Title: fam91a1, Protein FAM91A1 in Danio rerio

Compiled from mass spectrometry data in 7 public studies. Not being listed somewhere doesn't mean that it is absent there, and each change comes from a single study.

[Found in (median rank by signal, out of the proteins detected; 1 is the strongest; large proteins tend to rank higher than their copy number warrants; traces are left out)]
retina; rank 140 of 1300 (1 study)
brain; rank 260 of 800 (1 study)
gastrointestinal tract; rank 1100 of 1700 (1 study)
liver; rank 2800 of 5200 (1 study)
larval trunk; rank 3700 of 6800 (1 study)
larva; rank 3600 of 6000 (1 study)
embryo; rank 5200 of 7700 (1 study)